ACP5 (Tartrate-resistant acid phosphatase type 5) in Gallus gallus [A0A1D5PVF8]

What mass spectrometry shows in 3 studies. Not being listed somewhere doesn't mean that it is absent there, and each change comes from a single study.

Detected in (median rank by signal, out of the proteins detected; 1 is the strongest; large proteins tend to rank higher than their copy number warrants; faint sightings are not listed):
• DT40 cells | #1600 of 4100 (1 study)
• liver | #3500 of 5300 (1 study)

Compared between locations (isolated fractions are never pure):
• migrasomes (collagen) vs cell body — Gallus gallus embryo cells — 1.5-fold higher (n=3)